Title: Chlorocebus sabaeus SLC8A1, Solute carrier family 8 member A1

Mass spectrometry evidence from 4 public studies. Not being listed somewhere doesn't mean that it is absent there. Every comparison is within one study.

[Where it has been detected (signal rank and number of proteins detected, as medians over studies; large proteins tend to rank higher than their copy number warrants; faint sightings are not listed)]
• Vero E6 cells: rank 2800 of 5100 (2 studies, 2300 to 3300)
• Vero E6 cells (Chlorocebus sabaeus with Severe acute respiratory syndrome coronavirus 2): rank 2900 of 4400 (3 studies, 2400 to 3200)
• COS-7 cells: rank 4800 of 7900 (1 study)